Cyp4d2 Cytochrome P450 4d2, Drosophila melanogaster

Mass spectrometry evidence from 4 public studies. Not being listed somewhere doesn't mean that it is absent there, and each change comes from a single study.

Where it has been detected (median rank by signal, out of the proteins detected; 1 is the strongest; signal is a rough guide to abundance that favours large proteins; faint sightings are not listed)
• midgut — #1300 of 1900 (2 studies, 870 to 1700)
• larva — #2200 of 5100 (2 studies)
• prepupa — #2600 of 6900 (1 study)